Title: Pseudomonas putida PP_5389 Isoprenylcysteine carboxyl methyltransferase

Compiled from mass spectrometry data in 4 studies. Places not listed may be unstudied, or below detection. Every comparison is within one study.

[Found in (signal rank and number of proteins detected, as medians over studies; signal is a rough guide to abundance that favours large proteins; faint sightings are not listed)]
cultured cells | #1200 of 2200 (3 studies, 930 to 1500)

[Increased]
evolved strain LSM1 vs parental strain JE3692, both in glucose minimal medium, in cells of engineered Pseudomonas putida KT2440 strains: quantified only in Evolved glucose (n=4)
50 uM PQQ vs DMSO, start-phase culture, in Pseudomonas putida KT2440 cells: 1.8-fold (n=4)

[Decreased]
24 h vs 8 h in tubes, in Pseudomonas putida KT2440 engineered strain 2595: 2.7-fold (n=3)